# frr Ribosome-recycling factor in Rhizobium favelukesii

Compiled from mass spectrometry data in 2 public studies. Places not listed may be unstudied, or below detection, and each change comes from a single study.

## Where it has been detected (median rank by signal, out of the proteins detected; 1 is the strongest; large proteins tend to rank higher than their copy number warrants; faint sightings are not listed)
cultured cells  rank 110 of 3300 (1 study)

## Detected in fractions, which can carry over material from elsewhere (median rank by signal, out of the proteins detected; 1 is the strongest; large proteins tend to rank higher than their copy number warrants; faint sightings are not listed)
cultured cells, cytosol  rank 160 of 1800 (1 study)
cultured cells, culture medium  rank 170 of 1000 (1 study)
cultured cells, membranes  rank 800 of 2800 (1 study)